**Chaetomium thermophilum CTHT_0033320 – 26S proteasome regulatory subunit RPN1**

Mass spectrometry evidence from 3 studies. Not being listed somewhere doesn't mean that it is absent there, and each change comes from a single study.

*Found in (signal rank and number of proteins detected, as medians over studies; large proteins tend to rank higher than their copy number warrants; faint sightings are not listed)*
  mycelium	no. 540 of 3700 (1 study)
  cultured cells	no. 1000 of 5000 (1 study)

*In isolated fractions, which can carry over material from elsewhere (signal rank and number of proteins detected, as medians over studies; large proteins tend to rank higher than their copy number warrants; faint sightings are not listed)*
  cultured cells, high-molecular-weight SEC fractions	no. 200 of 3000 (1 study)